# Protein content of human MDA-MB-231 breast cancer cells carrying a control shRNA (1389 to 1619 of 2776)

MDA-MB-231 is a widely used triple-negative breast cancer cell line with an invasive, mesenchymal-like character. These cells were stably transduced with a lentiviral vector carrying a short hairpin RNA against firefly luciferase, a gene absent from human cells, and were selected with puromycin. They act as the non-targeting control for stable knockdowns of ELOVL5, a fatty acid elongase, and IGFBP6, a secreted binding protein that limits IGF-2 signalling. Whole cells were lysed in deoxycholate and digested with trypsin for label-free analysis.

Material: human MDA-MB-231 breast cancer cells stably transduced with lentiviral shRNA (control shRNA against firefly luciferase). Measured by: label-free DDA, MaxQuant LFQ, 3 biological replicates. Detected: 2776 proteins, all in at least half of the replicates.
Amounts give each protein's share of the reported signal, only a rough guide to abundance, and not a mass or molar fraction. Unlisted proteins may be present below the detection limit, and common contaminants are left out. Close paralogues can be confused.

symbol	abundance (ppm)
EIF2AK2	62
CPSF7	62
ATAD3A	62
NOP14	62
NFU1	62
EHD4	62
FXR2	62
PLOD1	62
GATD3	62
HCCS	62
PFDN1	62
EXOSC10	62
ACOT7	61
SCAMP3	61
MAGOHB	61
PFDN5	61
TRMT6	61
PDE12	61
NRP1	61
EXOSC6	61
NOSIP	60
LEMD2	60
CEBPZ	60
RRAS2	60
SP100	60
ARHGAP29	60
UROD	60
HDGFL2	60
CLPTM1	60
ACOT1/ACOT2	60
NCKAP1	60
MCTS1	59
PNPT1	59
UTP20	59
RACGAP1	59
SRM	59
APLP2	59
EPHX1	59
ICAM1	59
OGFOD1	59
HLA-C	59
DCPS	59
SDF4	59
ECI1	58
PLAA	58
THYN1	58
SFXN3	58
CLINT1	58
HAT1	58
TJP1	58
AP2M1	58
PSMB4	58
DDX56	58
BYSL	58
PPP1CB	57
BST2	57
TM9SF2	57
NDUFS3	57
NUP160	57
DSG2	57
STK24	57
RAD21	57
VASP	57
MRPL39	57
TBCB	57
SNRNP40	57
EIF2B2	57
CDC73	57
DARS2	57
RAP1GDS1	57
RFC3	56
ENY2	56
CD47	56
M6PR	56
PWP2	56
TWF2	56
ZC3H14	56
UBR4	56
TXNDC9	56
ATXN2L	55
PLXNB2	55
GAR1	55
HGS	55
NECTIN2	55
SNRPB2	55
CLGN	55
COPS3	55
SCRIB	55
ZPR1	55
CBFB	55
ROCK2	55
SEC62	55
GATAD2A	55
AKR7A2	55
GLOD4	55
NMT1	55
LMAN2	55
USP39	54
PDCD11	54
FKBP8	54
CIAPIN1	54
NGDN	54
DDX50	54
GLG1	54
GORASP2	54
C11orf98	54
NAA10	54
PLRG1	54
TOMM6	54
RAB8B	53
OCIAD2	53
LUC7L3	53
PCYOX1	53
PICALM	53
ERBIN	53
POLDIP3	53
WDR46	53
UNC45A	53
ZC3HAV1	53
TIAL1	53
GNS	53
NOP16	53
NUP35	52
KIF4A/KIF4B	52
CDCP1	52
NPLOC4	52
NUFIP2	52
COPS5	52
BCAS2	52
ZNRD2	52
CISD1	52
MCCC2	52
DDX54	52
SNX1	52
ZC3H15	52
UQCC2	52
DIS3	52
AKR1A1	52
NOC3L	51
MAT2B	51
FSCN1	51
AK1	51
POLR1G	51
SLC25A4	51
CAMK2D	51
NDUFB10	51
NHERF1	51
NELFE	51
GRB2	51
DFFA	51
ESF1	51
RAB11FIP5	51
ACO1	50
GEMIN4	50
S100A16	50
NUP88	50
OGFR	50
RBM12	50
GALNT2	50
MRPS22	50
SUN2	50
ME2	50
PPP1R18	50
MRPL48	50
DAP3	50
ADNP	50
UTRN	50
ATP5MG	50
LUC7L	49
MRPL17	49
NELFB	49
ERLIN1	49
SPCS2	49
ZFPL1	49
SEC61G	49
CAP2	49
WDR36	49
KHDRBS3	49
PELP1	49
ASNS	49
SAE1	49
EDC4	48
CHMP1A	48
RIF1	48
UFM1	48
NCOA5	48
DHX29	48
CLUH	48
MRPS23	48
PREP	48
NXN	48
PRXL2A	48
TIMM8A	48
DYNC1LI2	48
PMPCA	48
MOB1A/MOB1B	47
SAMM50	47
GTF2F2	47
PTCD3	47
ZW10	47
CHLSN	47
NDC80	47
SEC11A	47
PSMF1	47
PHC2	47
TRIP12	47
SUPT5H	47
MRPS31	47
PDCL3	47
PTRH2	47
FAM114A1	47
BAX	47
SQSTM1	47
DAG1	46
EXOSC7	46
NOL6	46
NOC2L	46
THOC2	46
KLC2	46
OGT	46
ATP6V1C1	46
RING1	46
SMNDC1	46
NPM3	45
CPSF3	45
EEF1E1	45
TIMM8B	45
APRT	45
SMS	45
KPNA4	45
SACM1L	45